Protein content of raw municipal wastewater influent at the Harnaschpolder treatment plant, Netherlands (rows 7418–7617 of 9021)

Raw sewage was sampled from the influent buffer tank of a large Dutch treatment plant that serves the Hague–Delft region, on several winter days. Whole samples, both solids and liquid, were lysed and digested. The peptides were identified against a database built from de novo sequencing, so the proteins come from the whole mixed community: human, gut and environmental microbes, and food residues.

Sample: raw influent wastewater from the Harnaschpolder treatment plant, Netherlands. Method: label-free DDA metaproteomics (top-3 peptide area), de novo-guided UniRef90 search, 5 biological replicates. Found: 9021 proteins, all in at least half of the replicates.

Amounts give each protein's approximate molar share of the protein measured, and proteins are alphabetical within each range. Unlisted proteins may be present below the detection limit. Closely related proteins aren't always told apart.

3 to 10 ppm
id,protein name,organism
25483153,Translation elongation factor EF-2 subunit,Medicago truncatula
A0A0D6TMA9,Small ribosomal subunit protein uS3,
A0A0M4GTQ5,Pilus assembly protein FilA,
A0A0S9NWL4,Branched-chain-amino-acid aminotransferase,
A0A145WQM7,Large ribosomal subunit protein bL19,
A0A1N6VVV9,OmpA-OmpF porin OOP family,
A0A1Y3D7K6,OmpA-like domain-containing protein,
A0A1Y4JHH9,Carbohydrate ABC transporter substrate-binding protein,
A0A1Z8V7R2,Chaperonin GroEL,
A0A235IB57,Glyceraldehyde-3-phosphate dehydrogenase,
A0A255SR08,OmpA-like domain-containing protein,
A0A2G2G5B5,Phosphoribosylformylglycinamidine synthase subunit PurL,
A0A2M8BQP5,Branched chain amino acid ABC transporter substrate-binding protein,
A0A2S0QU27,Chaperonin GroEL,
A0A2S0QXL6,Granule-associated-like protein,
A0A2W6U3G6,Chaperone protein DnaK,
A0A3A9GUS7,DNA-directed RNA polymerase subunit beta,
A0A3D0WXU9,Chaperone protein ClpB,
A0A3D1H048,SusC/RagA family protein,
A0A3R8WBF8,NADH-quinone oxidoreductase subunit F,
A0A3S5JQI0,Small ribosomal subunit protein uS3,
A0A416Z7C4,Histidine ammonia-lyase,
A0A4Q3LEP3,Thioredoxin reductase,
A0A5C8CCA0,Amidophosphoribosyltransferase,
A0A6L7ZYZ0,DNA-directed RNA polymerase subunit,
A0A7K1X3A5,NADH-quinone oxidoreductase subunit F,
A0A7U6KQQ8,30S ribosomal protein S1,
A0A812PE82,Triosephosphate isomerase,
A0A8C2NRZ1,L-lactate dehydrogenase,Capra hircus
A0A8C2R7W6,Ig-like domain-containing protein,Capra hircus
A0A916MRS9,Alkyl hydroperoxide reductase C,
A0A924T7D4,Branched-chain-amino-acid aminotransferase,
A0A927Z248,BMC domain-containing protein,
A0A928Q5P9,Flagellin,
A0A929W557,Glyceraldehyde-3-phosphate dehydrogenase,
A0A941UBP9,Methionine--tRNA ligase,
A0A949PUD7,60 kDa chaperonin,
A0A958VP46,Small ribosomal subunit protein uS3,
A0A959XZB9,SusC/RagA family TonB-linked outer membrane protein,
A0A971LCW8,NIF system FeS cluster assembly NifU N-terminal domain-containing protein,
A0A9D9VGM8,DUF1080 domain-containing protein,
A0AA97F023,enoyl-CoA hydratase,
A0AAA9SB37,Four and a half LIM domains 1,
A6GNK4,RNA-binding protein Hfq,
AAQM_2248,Campylo_MOMP domain-containing protein,Arcobacter aquimarinus
aceA,isocitrate lyase,Streptomyces radicis
acnB,Aconitate hydratase B,Polynucleobacter cosmopolitanus
Arnit_2779,Carbamoyl-phosphate synthase L chain ATP-binding protein,Arcobacter nitrofigilis
atpA,ATP synthase subunit alpha,Brachymonas denitrificans
atpD,ATP synthase subunit beta,Polynucleobacter victoriensis
B0174_05355,Peptidase S41,Arcobacter caeni
B0682_07405,Aconitate hydratase B,Lwoffella lincolnii
BETA2,Conglutin beta 2,Lupinus angustifolius
BHV80_20325,Cell surface protein,Phocaeicola vulgatus
C6X611,Dihydrolipoamide acetyltransferase component of pyruvate dehydrogenase complex,
C8261_07245,Granule-associated-like protein,Pseudothauera lacus
cat1_2,Succinyl-CoA:coenzyme A transferase,Acinetobacter stercoris
CELA3B,Chymotrypsin-like elastase family member 3B,Homo sapiens
clpC,ATP-dependent Clp protease ATP-binding subunit clpA-like,Symbiodinium microadriaticum
CRV06_07200,succinate dehydrogenase,Halarcobacter anaerophilus
cspV,Cold shock protein CspV,Flavobacterium succinicans
ctpA,Carboxyl-terminal protease family protein,Arcobacter acticola
DEO72_LG10g1811,Elongation factor 2,Vigna unguiculata
DKFZp686G21220,Uncharacterized protein DKFZp686G21220,Homo sapiens
DWW08_15160,Pseudouridine synthase,Bacteroides fragilis
DXA27_17590,Pseudouridine synthase,Bacteroides fragilis
DXA63_02765,Fimbrial subunit protein C-terminal domain-containing protein,Segatella copri
E2I14_18265,GTP-binding protein,Sapientia aquatica
EM848_00255,Probable phosphoketolase,Bifidobacterium vespertilionis
eno_2,Enolase,Roseburia faecis
ERS852478_03082,MBG domain-containing protein,Blautia wexlerae
EZ242_17475,Porin,Ramlibacter rhizophilus
F1MR86,Four and a half LIM domains 1,
F2Y87_29135,Cell surface protein,Bacteroides cellulosilyticus
F3F25_07290,Type IV secretion protein Rhs,Bacteroides ovatus
F7JKH2,PTS glucose transporter subunit IIBC,
F959_01192,Trimeric autotransporter adhesin YadA-like C-terminal membrane anchor domain-containing protein,Acinetobacter venetianus
F994_00422,Histone-like protein H-NS C-terminal domain-containing protein,Acinetobacter bohemicus
fba_1,Fructose-bisphosphate aldolase,Anaerostipes hadrus
Fjoh_2711,SusC-like TonB-dependent receptor,Flavobacterium johnsoniae
galE,UDP-glucose 4-epimerase,Trichococcus shcherbakoviae
GAQ59_20120,Cell surface protein,Bacteroides uniformis
gltA,Citrate synthase,Amnimonas aquatica
GOBAR_AA34787,Tr-type G domain-containing protein,Gossypium barbadense
groL,Chaperonin GroEL,Anaerobutyricum hallii
groL,Chaperonin GroEL,Vibrio viridaestus
hemL,Glutamate-1-semialdehyde 2 1-aminomutase,Acinetobacter puyangensis
HMPREF1064_04165,SusC/RagA family TonB-linked outer membrane protein,Phocaeicola dorei
HMPREF1068_03914,Pseudouridine synthase,Bacteroides nordii
HMPREF1071_04478,Pseudouridine synthase,Bacteroides salyersiae
HMPREF3233_01731,B12 binding domain protein,Veillonella atypica
HMPREF9944_00488,Transketolase-like pyrimidine-binding domain-containing protein,Segatella maculosa
ilvC,Acetohydroxy-acid isomeroreductase,Bacteroides caecimuris
JEQ12_007510,Ig-like domain-containing protein,Ovis aries
lamB,Maltoporin,Atlantibacter subterraneus
LOC100788357,Tr-type G domain-containing protein,Glycine max
LOC101489278,Legumin A-like,Cicer arietinum
LOS1,Elongation factor 2,Mucuna pruriens
lysS,Lysine--tRNA ligase,Prevotella brunnea
lysS,Lysine--tRNA ligase,Segatella copri
mdh,Malate dehydrogenase,Psychrobacter pasteurii
metG,Methionine--tRNA ligase,Mangrovibacter phragmitis
metG,Methionine--tRNA ligase,Tenebrionicola larvae
metG,Methionine--tRNA ligase,Shimwellia blattae
NGX11_03730,Formate dehydrogenase subunit alpha,Aliarcobacter cryaerophilus
ntpB,V-type ATP synthase beta chain,Halolactibacillus alkaliphilus
nuoF,NADH-quinone oxidoreductase subunit F,Cloacibacterium normanense
P14812,12S seed storage globulin 2,Avena sativa
P256_00667,Aconitate hydratase B,Acinetobacter nectaris
pgi,Glucose-6-phosphate isomerase,Bacteroides graminisolvens
phbB,Acetoacetyl-CoA reductase,Comamonas denitrificans
prpB,2-methylisocitrate lyase,Aliarcobacter cryaerophilus
purF,Amidophosphoribosyltransferase,Acinetobacter baumannii
Q3Y454,Glyceraldehyde-3-phosphate dehydrogenase,Streptococcus suis
R6AAN0,Putative S-layer y domain protein,
R6V6M3,Small ribosomal subunit protein uS11,
R9MY10,Elongation factor Tu,
rbsB_2,D-ribose-binding periplasmic protein,Blautia obeum
RJG51_10935,Formate dehydrogenase subunit alpha,Arcobacter sp. AZ-2023
RJG58_05605,Formate dehydrogenase subunit alpha,Arcobacter sp. AZ-2023
rluB,Pseudouridine synthase,Bacteroides fragilis
RMQ68_07020,Formate dehydrogenase subunit alpha,Arcobacter sp. AZ-2023
rplA,Large ribosomal subunit protein uL1,Albidiferax ferrireducens
rplE,Large ribosomal subunit protein uL5,Acinetobacter calcoaceticus
rplL,Large ribosomal subunit protein bL12,Frisingicoccus caecimuris
rplP,Large ribosomal subunit protein uL16,Ruminococcus albus
rpoC,DNA-directed RNA polymerase subunit beta',Segatella copri
rpsB,Small ribosomal subunit protein uS2,Bifidobacterium callitrichos
rpsC,Small ribosomal subunit protein uS3,Paenimyroides ummariense
rpsC,Small ribosomal subunit protein uS3,Lutibacter maritimus
rpsC,Small ribosomal subunit protein uS3,Flavobacterium succinicans
rpsU,Small ribosomal subunit protein bS21,Aliarcobacter cryaerophilus
SAMN02910429_00098,ABC-type glycerol-3-phosphate transport system substrate-binding protein,Lachnobacterium bovis
SAMN05192589_106103,Branched-chain amino acid transport system substrate-binding protein,Paracidovorax valerianellae
SAMN05216462_0817,TonB-linked outer membrane protein SusC/RagA family,Xylanibacter ruminicola
SPRR2D,Small proline-rich protein 2D,Homo sapiens
SUBVAR_06736,ABC transporter solute-binding protein,Subdoligranulum variabile
tig,Trigger factor,Pseudomonas oryzae
tkt,Transketolase thiamine diphosphate binding domain protein,Hallella bergensis
tpiA,Triosephosphate isomerase,Roseburia faecis
tpiA,Triosephosphate isomerase,Hoylesella timonensis
tpiA,Triosephosphate isomerase,Candidatus Enterocloster excrementipullorum
tuf,Elongation factor Tu,Terrilactibacillus tamarindi
U2JG15,Lysine--tRNA ligase,
UniRef100_UPI00036B8CB1,tetratricopeptide repeat protein,
UniRef100_UPI00051C3208,porin,
UniRef100_UPI0005A78875,trigger factor,
UniRef100_UPI0006C44BEF,hypothetical protein,
UniRef100_UPI001584AAC8,cell surface protein,
UniRef100_UPI00189856DE,cell surface protein,
UniRef100_UPI001B62978F,methylisocitrate lyase,
UniRef100_UPI001E40669D,cell surface protein,
UniRef100_UPI001F277623,cell surface protein,
UniRef100_UPI0021B19B1E,formate dehydrogenase subunit alpha,
UniRef100_UPI0022E81DD4,trigger factor,
UniRef100_UPI0025DB37B0,triose-phosphate isomerase,
UniRef100_UPI002AA63E96,30S ribosomal protein S7,
UniRef90_UPI0000111D82,IGG1-LAMBDA KOL FAB (HEAVY CHAIN),
UniRef90_UPI0004258EE1,translational GTPase TypA,
UniRef90_UPI0004540D81,Maltose-binding periplasmic/Palate lung and nasal epithelium clone fusion protein,
UniRef90_UPI0006D7FC22,6-phospho-alpha-glucosidase,
UniRef90_UPI00073D3FB3,methionine--tRNA ligase,
UniRef90_UPI000AFFCD75,glycoside hydrolase family 48 protein,
UniRef90_UPI000C71638E,Briakinumab FAb light chain,
UniRef90_UPI000E550E60,hypothetical protein,
UniRef90_UPI000EB162C3,glutamine-hydrolyzing GMP synthase,
UniRef90_UPI00117B1D04,glutamine-hydrolyzing GMP synthase,
UniRef90_UPI00129291E8,Mfa1 family fimbria major subunit,
UniRef90_UPI00140E76AB,OmpH family outer membrane protein,
UniRef90_UPI0018E018AB,DEAD/DEAH box helicase,
UniRef90_UPI00193116F5,DH898.1 light chain,
UniRef90_UPI0019961CF5,oleate hydratase,
UniRef90_UPI001B3341D8,alkyl hydroperoxide reductase subunit C,
UniRef90_UPI001BD3FA79,chaperonin GroEL,
UniRef90_UPI001D0DF60D,hypothetical protein,
UniRef90_UPI001F01E2E0,NADH-quinone oxidoreductase subunit NuoF,
UniRef90_UPI001F5FF57B,The heavy chain of SARS-CoV-2 antibody A19-61.1,
UniRef90_UPI001FAF144C,methylmalonyl-CoA mutase,
UniRef90_UPI002231BBFB,SusC/RagA family TonB-linked outer membrane protein,
UniRef90_UPI00232B3359,hypothetical protein,
UniRef90_UPI00234F8D04,hypothetical protein,
UniRef90_UPI0023E22F4F,pancreatic alpha-amylase-like,
UniRef90_UPI0024A69F89,flagellin,
UniRef90_UPI0025BAE422,transaldolase,
UniRef90_UPI0025BCA8FE,citrate/2-methylcitrate synthase,
UniRef90_UPI0025C56117,30S ribosomal protein S3,
UniRef90_UPI0025D36967,substrate-binding domain-containing protein,
UniRef90_UPI0025EBDC24,50S ribosomal protein L16,
UniRef90_UPI00261C3E57,50S ribosomal protein L2,
UniRef90_UPI00261CE4B1,phosphopyruvate hydratase,
UniRef90_UPI0026DCC43B,ABC transporter substrate-binding protein,
UniRef90_UPI00273BFB5B,MetQ/NlpA family ABC transporter substrate-binding protein,
UniRef90_UPI002896897B,cell surface protein,
UniRef90_UPI002907745E,SpoVR family protein,
UniRef90_UPI0029FF2F3C,thiazole synthase,
UniRef90_UPI002AABCD37,MotA/TolQ/ExbB proton channel family protein,
UniRef90_UPI002E791AEF,2-isopropylmalate synthase,
UniRef90_UPI002FE07ED7,pyruvate:ferredoxin (flavodoxin) oxidoreductase,
V9KVQ5,Beta-enolase,Callorhinchus milii
X0S9Q8,30S ribosomal protein S1,